OBP13 (Obp13), Apis mellifera

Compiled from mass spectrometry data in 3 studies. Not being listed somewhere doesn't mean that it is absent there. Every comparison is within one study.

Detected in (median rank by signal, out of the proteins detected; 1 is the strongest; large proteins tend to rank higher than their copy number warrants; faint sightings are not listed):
venom [rank 140 of 450 (1 study)]
whole body [rank 350 of 1700 (1 study)]
sperm [rank 2000 of 3400 (1 study)]